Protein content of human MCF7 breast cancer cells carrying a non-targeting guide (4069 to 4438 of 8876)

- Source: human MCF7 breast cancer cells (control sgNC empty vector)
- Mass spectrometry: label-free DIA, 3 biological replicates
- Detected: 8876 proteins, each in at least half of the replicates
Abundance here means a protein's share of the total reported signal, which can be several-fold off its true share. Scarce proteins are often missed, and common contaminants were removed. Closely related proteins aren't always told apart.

- TBCC – Tubulin-specific chaperone C	26 ppm
- SREBF1 – Sterol regulatory element-binding protein 1	26 ppm
- UBL3 – Ubiquitin-like protein 3	26 ppm
- CHCHD6 – MICOS complex subunit MIC25	26 ppm
- RABAC1 – Prenylated Rab acceptor protein 1	26 ppm
- GTF2H4 – General transcription factor IIH subunit 4	26 ppm
- ITGB4 – Integrin beta-4	26 ppm
- RIMOC1 – RAB7A-interacting MON1-CCZ1 complex subunit 1	26 ppm
- BUD23 – 18S rRNA (guanine-N(7))-methyltransferase	26 ppm
- RXRB – Retinoic acid receptor RXR-beta	26 ppm
- POLR3D – DNA-directed RNA polymerase III subunit RPC4	26 ppm
- VPS28 – Vacuolar protein sorting-associated protein 28 homolog	26 ppm
- EIF4ENIF1 – Eukaryotic translation initiation factor 4E transporter	26 ppm
- MLH1 – DNA mismatch repair protein Mlh1	26 ppm
- METTL2B – tRNA N(3)-cytidine methyltransferase METTL2B	26 ppm
- GBE1 – 1,4-alpha-glucan-branching enzyme	26 ppm
- SRGAP2 – SLIT-ROBO Rho GTPase-activating protein 2	26 ppm
- UHRF1 – E3 ubiquitin-protein ligase UHRF1	26 ppm
- SRSF8 – Serine/arginine-rich splicing factor 8	26 ppm
- SPIRE1 – Protein spire homolog 1	26 ppm
- TTC4 – Tetratricopeptide repeat protein 4	26 ppm
- LSM14B – Protein LSM14 homolog B	26 ppm
- ZFP91 – E3 ubiquitin-protein ligase ZFP91	26 ppm
- LDB3 – LIM domain-binding protein 3	26 ppm
- MIA2 – Melanoma inhibitory activity protein 2	26 ppm
- TMF1 – TATA element modulatory factor	26 ppm
- OXR1 – Oxidation resistance protein 1	26 ppm
- METTL13 – eEF1A lysine and N-terminal methyltransferase	26 ppm
- PGM2L1 – Glucose 1,6-bisphosphate synthase	26 ppm
- TBC1D10A – TBC1 domain family member 10A	26 ppm
- TOX4 – TOX high mobility group box family member 4	26 ppm
- CEMIP – Cell migration-inducing and hyaluronan-binding protein	26 ppm
- VANGL1 – Vang-like protein 1	26 ppm
- PBRM1 – Protein polybromo-1	26 ppm
- EFL1 – Elongation factor-like GTPase 1	26 ppm
- FTL – Ferritin light chain	26 ppm
- GLMN – Glomulin	26 ppm
- SCAF8 – SR-related and CTD-associated factor 8	26 ppm
- AMMECR1 – Nuclear protein AMMECR1	26 ppm
- TSC22D1 – TSC22 domain family protein 1	26 ppm
- ZRSR2 – U2 small nuclear ribonucleoprotein auxiliary factor 35 kDa subunit-related protein 2	26 ppm
- TBC1D10B – TBC1 domain family member 10B	26 ppm
- MAPKAPK2 – MAP kinase-activated protein kinase 2	26 ppm
- VIPAS39 – Spermatogenesis-defective protein 39 homolog	26 ppm
- PPT2 – Lysosomal thioesterase PPT2	26 ppm
- TRIM26 – Tripartite motif-containing protein 26	26 ppm
- PEX16 – Peroxisomal membrane protein PEX16	26 ppm
- POLE4 – DNA polymerase epsilon subunit 4	26 ppm
- GREB1 – Protein GREB1	26 ppm
- POLR3B – DNA-directed RNA polymerase III subunit RPC2	26 ppm
- AHNAK2 – Protein AHNAK2	26 ppm
- GSK3A – Glycogen synthase kinase-3 alpha	26 ppm
- HDHD2 – Haloacid dehalogenase-like hydrolase domain-containing protein 2	26 ppm
- KNTC1 – Kinetochore-associated protein 1	26 ppm
- MPZL1 – Myelin protein zero-like protein 1	26 ppm
- TRPM4 – Transient receptor potential cation channel subfamily M member 4	26 ppm
- VARS2 – Valine--tRNA ligase, mitochondrial	26 ppm
- RAB5IF – GEL complex subunit OPTI	26 ppm
- PDCD4 – Programmed cell death protein 4	26 ppm
- RAB8A – Ras-related protein Rab-8A	26 ppm
- ALG11 – GDP-Man:Man(3)GlcNAc(2)-PP-Dol alpha-1,2-mannosyltransferase	26 ppm
- SELENOM – Selenoprotein M	26 ppm
- ADAT1 – tRNA-specific adenosine deaminase 1	26 ppm
- SLCO4A1 – Solute carrier organic anion transporter family member 4A1	26 ppm
- UAP1L1 – UDP-N-acetylhexosamine pyrophosphorylase-like protein 1	26 ppm
- SEC62 – Translocation protein SEC62	26 ppm
- YARS2 – Tyrosine--tRNA ligase, mitochondrial	26 ppm
- PARL – Presenilin-associated rhomboid-like protein, mitochondrial	26 ppm
- UCKL1 – Uridine-cytidine kinase-like 1	26 ppm
- STX10 – Syntaxin-10	26 ppm
- TMC4 – Voltage-gated chloride channel TMC4	26 ppm
- MTARC2 – Mitochondrial amidoxime reducing component 2	26 ppm
- XIAP – E3 ubiquitin-protein ligase XIAP	26 ppm
- MECP2 – Methyl-CpG-binding protein 2	26 ppm
- ADA – Adenosine deaminase	26 ppm
- SIRT3 – NAD-dependent protein deacetylase sirtuin-3, mitochondrial	25 ppm
- HDGFL3 – Hepatoma-derived growth factor-related protein 3	25 ppm
- FAM234B – Protein FAM234B	25 ppm
- BCL7A – B-cell CLL/lymphoma 7 protein family member A	25 ppm
- WASHC3 – WASH complex subunit 3	25 ppm
- USP24 – Ubiquitin carboxyl-terminal hydrolase 24	25 ppm
- HDHD3 – Haloacid dehalogenase-like hydrolase domain-containing protein 3	25 ppm
- ZNF330 – Zinc finger protein 330	25 ppm
- GALNT14 – Polypeptide N-acetylgalactosaminyltransferase 14	25 ppm
- FANCI – Fanconi anemia group I protein	25 ppm
- INTS6L – Integrator complex subunit 6-like	25 ppm
- ANXA1 – Annexin A1	25 ppm
- RRN3 – RNA polymerase I-specific transcription initiation factor RRN3	25 ppm
- AKT1S1 – Proline-rich AKT1 substrate 1	25 ppm
- ZNF24 – Zinc finger protein 24	25 ppm
- STEEP1 – STING ER exit protein	25 ppm
- INPP5A – Inositol polyphosphate-5-phosphatase A	25 ppm
- RBPMS – RNA-binding protein with multiple splicing	25 ppm
- CXXC1 – CXXC-type zinc finger protein 1	25 ppm
- TMEM87B – Transmembrane protein 87B	25 ppm
- MGST2 – Microsomal glutathione S-transferase 2	25 ppm
- VCPIP1 – Deubiquitinating protein VCPIP1	25 ppm
- PDRG1 – p53 and DNA damage-regulated protein 1	25 ppm
- DNLZ – DNL-type zinc finger protein	25 ppm
- MED30 – Mediator of RNA polymerase II transcription subunit 30	25 ppm
- DRAP1 – Dr1-associated corepressor	25 ppm
- MARS2 – Methionine--tRNA ligase, mitochondrial	25 ppm
- EIF2AK3 – Eukaryotic translation initiation factor 2-alpha kinase 3	25 ppm
- CCDC9 – Coiled-coil domain-containing protein 9	25 ppm
- OXNAD1 – Oxidoreductase NAD-binding domain-containing protein 1	25 ppm
- ABHD10 – Palmitoyl-protein thioesterase ABHD10, mitochondrial	25 ppm
- URI1 – Unconventional prefoldin RPB5 interactor 1	25 ppm
- MRPL35 – Large ribosomal subunit protein bL35m	25 ppm
- UBR1 – E3 ubiquitin-protein ligase UBR1	25 ppm
- SGF29 – SAGA-associated factor 29	25 ppm
- ACBD7 – Acyl-CoA-binding domain-containing protein 7	25 ppm
- FAM120B – Constitutive coactivator of peroxisome proliferator-activated receptor gamma	25 ppm
- URB1 – Nucleolar pre-ribosomal-associated protein 1	25 ppm
- TRAPPC9 – Trafficking protein particle complex subunit 9	25 ppm
- YIPF3 – Protein YIPF3	25 ppm
- ARHGAP8 – Rho GTPase-activating protein 8	25 ppm
- EXOSC9 – Exosome complex component RRP45	25 ppm
- SMARCC1 – SWI/SNF complex subunit SMARCC1	25 ppm
- TRIP12 – E3 ubiquitin-protein ligase TRIP12	25 ppm
- LMTK2 – Serine/threonine-protein kinase LMTK2	25 ppm
- EXOC6 – Exocyst complex component 6	25 ppm
- INTS4 – Integrator complex subunit 4	25 ppm
- RUSF1 – RUS family member 1	25 ppm
- RREB1 – Ras-responsive element-binding protein 1	25 ppm
- SDF2 – Stromal cell-derived factor 2	25 ppm
- ITGB5 – Integrin beta-5	25 ppm
- ICAM1 – Intercellular adhesion molecule 1	25 ppm
- NSMCE1 – Non-structural maintenance of chromosomes element 1 homolog	25 ppm
- SLC25A38 – Mitochondrial glycine transporter	25 ppm
- NCAM2 – Neural cell adhesion molecule 2	25 ppm
- ARMCX3 – Armadillo repeat-containing X-linked protein 3	25 ppm
- THBS1 – Thrombospondin-1	25 ppm
- GABPB1 – GA-binding protein subunit beta-1	25 ppm
- GNB1L – Guanine nucleotide-binding protein subunit beta-like protein 1	25 ppm
- POM121C – Nuclear envelope pore membrane protein POM 121C	25 ppm
- KDM1B – Lysine-specific histone demethylase 2	25 ppm
- MISP3 – Uncharacterized protein MISP3	25 ppm
- CLASP2 – CLIP-associating protein 2	25 ppm
- IQSEC1 – IQ motif and SEC7 domain-containing protein 1	25 ppm
- CIAO3 – Cytosolic iron-sulfur assembly component 3	25 ppm
- DNAJC3 – DnaJ homolog subfamily C member 3	25 ppm
- JUND – Transcription factor JunD	25 ppm
- ARRDC1 – Arrestin domain-containing protein 1	25 ppm
- NOP10 – H/ACA ribonucleoprotein complex subunit 3	25 ppm
- ZNF148 – Zinc finger protein 148	25 ppm
- DNAJC11 – DnaJ homolog subfamily C member 11	25 ppm
- MRPS18C – Small ribosomal subunit protein bS18m	25 ppm
- QSOX1 – Sulfhydryl oxidase 1	25 ppm
- IFT22 – Intraflagellar transport protein 22 homolog	25 ppm
- CERT1 – Ceramide transfer protein	25 ppm
- MED15 – Mediator of RNA polymerase II transcription subunit 15	25 ppm
- STX12 – Syntaxin-12	25 ppm
- SEC11C – Signal peptidase complex catalytic subunit SEC11C	25 ppm
- VAT1L – Synaptic vesicle membrane protein VAT-1 homolog-like	25 ppm
- MTMR2 – Phosphatidylinositol-3,5-bisphosphate 3-phosphatase MTMR2	25 ppm
- SUZ12 – Polycomb protein SUZ12	25 ppm
- LYRM4 – LYR motif-containing protein 4	25 ppm
- ITSN2 – Intersectin-2	25 ppm
- MCM3AP – Germinal-center associated nuclear protein	25 ppm
- PTEN – Phosphatidylinositol 3,4,5-trisphosphate 3-phosphatase and dual-specificity protein phosphatase PTEN	25 ppm
- MAPKAPK3 – MAP kinase-activated protein kinase 3	24 ppm
- NOSIP – Nitric oxide synthase-interacting protein	24 ppm
- CLDND1 – Claudin domain-containing protein 1	24 ppm
- PDE4DIP – Myomegalin	24 ppm
- OSBPL2 – Oxysterol-binding protein-related protein 2	24 ppm
- GPN3 – GPN-loop GTPase 3	24 ppm
- CHAF1B – Chromatin assembly factor 1 subunit B	24 ppm
- FKBP15 – FK506-binding protein 15	24 ppm
- GLE1 – mRNA export factor GLE1	24 ppm
- SOS2 – Son of sevenless homolog 2	24 ppm
- MFAP1 – Microfibrillar-associated protein 1	24 ppm
- GUK1 – Guanylate kinase	24 ppm
- DPYSL5 – Dihydropyrimidinase-related protein 5	24 ppm
- CLK3 – Dual specificity protein kinase CLK3	24 ppm
- OCIAD2 – OCIA domain-containing protein 2	24 ppm
- ARHGAP11A – Rho GTPase-activating protein 11A	24 ppm
- CHN1 – N-chimaerin	24 ppm
- BPNT2 – Golgi-resident adenosine 3',5'-bisphosphate 3'-phosphatase	24 ppm
- ARHGEF18 – Rho guanine nucleotide exchange factor 18	24 ppm
- MICU2 – Calcium uptake protein 2, mitochondrial	24 ppm
- TDP2 – Tyrosyl-DNA phosphodiesterase 2	24 ppm
- METTL9 – Protein-L-histidine N-pros-methyltransferase	24 ppm
- SUMF1 – Formylglycine-generating enzyme	24 ppm
- NLE1 – Notchless protein homolog 1	24 ppm
- LRRC41 – Leucine-rich repeat-containing protein 41	24 ppm
- SPAG1 – Sperm-associated antigen 1	24 ppm
- PIP5K1A – Phosphatidylinositol 4-phosphate 5-kinase type-1 alpha	24 ppm
- C2CD5 – C2 domain-containing protein 5	24 ppm
- IRGQ – Immunity-related GTPase family Q protein	24 ppm
- COQ8B – Atypical kinase COQ8B, mitochondrial	24 ppm
- CHCHD4 – Mitochondrial intermembrane space import and assembly protein 40	24 ppm
- CUEDC2 – CUE domain-containing protein 2	24 ppm
- NCS1 – Neuronal calcium sensor 1	24 ppm
- ARL5B – ADP-ribosylation factor-like protein 5B	24 ppm
- SULF2 – Extracellular sulfatase Sulf-2	24 ppm
- DDX31 – ATP-dependent DNA helicase DDX31	24 ppm
- PIK3C3 – Phosphatidylinositol 3-kinase catalytic subunit type 3	24 ppm
- ATP11C – Phospholipid-transporting ATPase IG	24 ppm
- PEX14 – Peroxisomal membrane protein PEX14	24 ppm
- TMEM40 – Transmembrane protein 40	24 ppm
- TGOLN2 – Trans-Golgi network integral membrane protein 2	24 ppm
- TRIP4 – Activating signal cointegrator 1	24 ppm
- TRIM37 – E3 ubiquitin-protein ligase TRIM37	24 ppm
- FTSJ1 – tRNA (cytidine(32)/guanosine(34)-2'-O)-methyltransferase	24 ppm
- NBEAL2 – Neurobeachin-like protein 2	24 ppm
- APC – Adenomatous polyposis coli protein	24 ppm
- BAG5 – BAG family molecular chaperone regulator 5	24 ppm
- CRAT – Carnitine O-acetyltransferase	24 ppm
- GLUL – Glutamine synthetase	24 ppm
- FOCAD – Focadhesin	24 ppm
- UTP25 – U3 small nucleolar RNA-associated protein 25 homolog	24 ppm
- ACAD10 – Acyl-CoA dehydrogenase family member 10	24 ppm
- ZC3H8 – Zinc finger CCCH domain-containing protein 8	24 ppm
- B4DH52 – cDNA FLJ55916, highly similar to General transcription factor II-I	24 ppm
- TTC5 – Tetratricopeptide repeat protein 5	24 ppm
- STAT5B – Signal transducer and activator of transcription 5B	24 ppm
- TNFRSF12A – Tumor necrosis factor receptor superfamily member 12A	24 ppm
- MRPL2 – Large ribosomal subunit protein uL2m	24 ppm
- TDG – G/T mismatch-specific thymine DNA glycosylase	24 ppm
- LAMB2 – Laminin subunit beta-2	24 ppm
- RRP7A – Ribosomal RNA-processing protein 7 homolog A	24 ppm
- DKK1 – Dickkopf-related protein 1	24 ppm
- DCUN1D3 – DCN1-like protein 3	24 ppm
- ATG16L1 – Autophagy-related protein 16-1	24 ppm
- ATXN1L – Ataxin-1-like	24 ppm
- CDC23 – Cell division cycle protein 23 homolog	24 ppm
- CHDH – Choline dehydrogenase, mitochondrial	24 ppm
- BAZ2A – Bromodomain adjacent to zinc finger domain protein 2A	24 ppm
- RANBP10 – Ran-binding protein 10	24 ppm
- CTNNBIP1 – Beta-catenin-interacting protein 1	24 ppm
- HSDL2 – Hydroxysteroid dehydrogenase-like protein 2	24 ppm
- ARRB2 – Beta-arrestin-2	24 ppm
- HAUS4 – HAUS augmin-like complex subunit 4	24 ppm
- SPEN – Msx2-interacting protein	24 ppm
- ELMO3 – Engulfment and cell motility protein 3	24 ppm
- KDM3A – Lysine-specific demethylase 3A	24 ppm
- RCE1 – CAAX prenyl protease 2	24 ppm
- PITPNC1 – Cytoplasmic phosphatidylinositol transfer protein 1	24 ppm
- GPR107 – Protein GPR107	24 ppm
- IRS2 – Insulin receptor substrate 2	24 ppm
- MRPL15 – Large ribosomal subunit protein uL15m	24 ppm
- BBX – HMG box transcription factor BBX	24 ppm
- SLC9A1 – Sodium/hydrogen exchanger 1	23 ppm
- NOP9 – Nucleolar protein 9	23 ppm
- MYCBP2 – E3 ubiquitin-protein ligase MYCBP2	23 ppm
- ZNF428 – Zinc finger protein 428	23 ppm
- RPP38 – Ribonuclease P protein subunit p38	23 ppm
- PPM1E – Protein phosphatase 1E	23 ppm
- DCPS – m7GpppX diphosphatase	23 ppm
- L3MBTL2 – Lethal(3)malignant brain tumor-like protein 2	23 ppm
- LPGAT1 – Acyl-CoA:lysophosphatidylglycerol acyltransferase 1	23 ppm
- ARFGAP3 – ADP-ribosylation factor GTPase-activating protein 3	23 ppm
- NF1 – Neurofibromin	23 ppm
- RNF149 – E3 ubiquitin-protein ligase RNF149	23 ppm
- FAT1 – Protocadherin Fat 1	23 ppm
- Q8NB80 – cDNA FLJ34106 fis, clone FCBBF3008073, highly similar to SPLICING FACTOR, ARGININE/SERINE-RICH 7	23 ppm
- SH2D4A – SH2 domain-containing protein 4A	23 ppm
- NDC80 – Kinetochore protein NDC80 homolog	23 ppm
- MEST – Mesoderm-specific transcript homolog protein	23 ppm
- THADA – tRNA (32-2'-O)-methyltransferase regulator THADA	23 ppm
- PREPL – Prolyl endopeptidase-like	23 ppm
- CHURC1 – Protein Churchill	23 ppm
- ERBIN – Erbin	23 ppm
- FAM114A2 – Protein FAM114A2	23 ppm
- B7Z532 – 60 kDa heat shock protein, mitochondrial	23 ppm
- RLN1 – Prorelaxin H1	23 ppm
- DKFZp781E0833 – Uncharacterized protein DKFZp781E0833	23 ppm
- OTUD4 – OTU domain-containing protein 4	23 ppm
- CEP43 – Centrosomal protein 43	23 ppm
- SMG8 – Nonsense-mediated mRNA decay factor SMG8	23 ppm
- SLC38A10 – Solute carrier family 38 member 10	23 ppm
- AK6 – Adenylate kinase isoenzyme 6	23 ppm
- CHAF1A – Chromatin assembly factor 1 subunit A	23 ppm
- JTB – Protein JTB	23 ppm
- TAX1BP3 – Tax1-binding protein 3	23 ppm
- MED25 – Mediator of RNA polymerase II transcription subunit 25	23 ppm
- COPS5 – COP9 signalosome complex subunit 5	23 ppm
- WDR73 – Integrator complex assembly factor WDR73	23 ppm
- DCAF1 – DDB1- and CUL4-associated factor 1	23 ppm
- FMR1 – Fragile X messenger ribonucleoprotein 1	23 ppm
- CCNYL1 – Cyclin-Y-like protein 1	23 ppm
- SYS1 – Protein SYS1 homolog	23 ppm
- VEZF1 – Vascular endothelial zinc finger 1	23 ppm
- ACO1 – Cytoplasmic aconitate hydratase	23 ppm
- SETDB1 – Histone-lysine N-methyltransferase SETDB1	23 ppm
- PIAS4 – E3 SUMO-protein ligase PIAS4	23 ppm
- VMP1 – Vacuole membrane protein 1	23 ppm
- POLR3G – DNA-directed RNA polymerase III subunit RPC7	23 ppm
- OSGEP – tRNA N6-adenosine threonylcarbamoyltransferase	23 ppm
- UXS1 – UDP-glucuronic acid decarboxylase 1	23 ppm
- PNO1 – RNA-binding protein PNO1	23 ppm
- TENT4B – Terminal nucleotidyltransferase 4B	23 ppm
- FIS1 – Mitochondrial fission 1 protein	23 ppm
- SWAP70 – Switch-associated protein 70	23 ppm
- PEX13 – Peroxisomal membrane protein PEX13	23 ppm
- NKIRAS2 – NF-kappa-B inhibitor-interacting Ras-like protein 2	23 ppm
- SORL1 – Sortilin-related receptor	23 ppm
- CYP2J2 – Cytochrome P450 2J2	23 ppm
- SLC39A10 – Zinc transporter ZIP10	23 ppm
- NDUFA8 – NADH dehydrogenase [ubiquinone] 1 alpha subcomplex subunit 8	23 ppm
- MAN1B1 – Endoplasmic reticulum mannosyl-oligosaccharide 1,2-alpha-mannosidase	23 ppm
- TRIM11 – E3 ubiquitin-protein ligase TRIM11	23 ppm
- C1orf52 – UPF0690 protein C1orf52	23 ppm
- CBL – E3 ubiquitin-protein ligase CBL	23 ppm
- PISD – Phosphatidylserine decarboxylase proenzyme, mitochondrial	23 ppm
- MIF4GD – MIF4G domain-containing protein	23 ppm
- DENND10P1/DENND10 – Putative DENN domain-containing protein 10 B	23 ppm
- SAMD9 – Sterile alpha motif domain-containing protein 9	23 ppm
- CHD3 – Chromodomain-helicase-DNA-binding protein 3	23 ppm
- MLLT1 – Protein ENL	23 ppm
- ADCY6 – Adenylate cyclase type 6	23 ppm
- HELZ2 – 3'-5' exoribonuclease HELZ2	23 ppm
- PCNX3 – Pecanex-like protein 3	23 ppm
- ZNF48 – Zinc finger protein 48	23 ppm
- ABT1 – Activator of basal transcription 1	23 ppm
- CRTC2 – CREB-regulated transcription coactivator 2	23 ppm
- SH3GLB1 – Endophilin-B1	23 ppm
- ERI3 – ERI1 exoribonuclease 3	23 ppm
- KIFAP3 – Kinesin-associated protein 3	23 ppm
- PAXIP1 – PAX-interacting protein 1	23 ppm
- USP13 – Ubiquitin carboxyl-terminal hydrolase 13	23 ppm
- NIT1 – Deaminated glutathione amidase	23 ppm
- GFER – FAD-linked sulfhydryl oxidase ALR	23 ppm
- SIRT2 – NAD-dependent protein deacetylase sirtuin-2	23 ppm
- CEP41 – Centrosomal protein of 41 kDa	23 ppm
- FBXO22 – F-box only protein 22	23 ppm
- MT-ND4 – NADH-ubiquinone oxidoreductase chain 4	23 ppm
- E2F4 – Transcription factor E2F4	23 ppm
- ANAPC7 – Anaphase-promoting complex subunit 7	23 ppm
- SEMA4C – Semaphorin-4C	23 ppm
- ZNF385A – Zinc finger protein 385A	23 ppm
- LAMB1 – Laminin subunit beta-1	23 ppm
- PSEN1 – Presenilin-1	23 ppm
- CHPF – Chondroitin sulfate synthase 2	23 ppm
- RTCA – RNA 3'-terminal phosphate cyclase	23 ppm
- LMF2 – Lipase maturation factor 2	23 ppm
- SBF1 – Myotubularin-related protein 5	23 ppm
- ATP8B1 – Phospholipid-transporting ATPase IC	23 ppm
- JRKL – Jerky protein homolog-like	23 ppm
- EHBP1L1 – EH domain-binding protein 1-like protein 1	23 ppm
- PARS2 – Probable proline--tRNA ligase, mitochondrial	23 ppm
- CHMP2A – Charged multivesicular body protein 2a	23 ppm
- JOSD1 – Josephin-1	23 ppm
- ALG10 – Dol-P-Glc:Glc(2)Man(9)GlcNAc(2)-PP-Dol alpha-1,2-glucosyltransferase	23 ppm
- AREG – Amphiregulin	23 ppm
- SMC5 – Structural maintenance of chromosomes protein 5	23 ppm
- NME6 – Nucleoside diphosphate kinase 6	23 ppm
- RB1CC1 – RB1-inducible coiled-coil protein 1	23 ppm
- MED11 – Mediator of RNA polymerase II transcription subunit 11	22 ppm
- MARCKS – Myristoylated alanine-rich C-kinase substrate	22 ppm
- INPP5F – Phosphatidylinositide phosphatase SAC2	22 ppm
- KIF3B – Kinesin-like protein KIF3B	22 ppm
- ATE1 – Arginyl-tRNA--protein transferase 1	22 ppm
- LACTB – Serine beta-lactamase-like protein LACTB, mitochondrial	22 ppm
- LIMCH1 – LIM and calponin homology domains-containing protein 1	22 ppm
- BRD3 – Bromodomain-containing protein 3	22 ppm
- PTK2 – Focal adhesion kinase 1	22 ppm
- ZMAT2 – Zinc finger matrin-type protein 2	22 ppm
- TTF2 – Transcription termination factor 2	22 ppm
- SMARCD1 – SWI/SNF-related matrix-associated actin-dependent regulator of chromatin subfamily D member 1	22 ppm
- ARHGEF2 – Rho guanine nucleotide exchange factor 2	22 ppm
- SURF6 – Surfeit locus protein 6	22 ppm
- NCK2 – Cytoplasmic protein NCK2	22 ppm
- ARHGEF11 – Rho guanine nucleotide exchange factor 11	22 ppm
- CARNMT1 – Carnosine N-methyltransferase	22 ppm
- NDUFC2 – NADH dehydrogenase [ubiquinone] 1 subunit C2	22 ppm
- FERMT2 – Fermitin family homolog 2	22 ppm
- PKMYT1 – Membrane-associated tyrosine- and threonine-specific cdc2-inhibitory kinase	22 ppm
- C1orf21 – Uncharacterized protein C1orf21	22 ppm
- RPTOR – Regulatory-associated protein of mTOR	22 ppm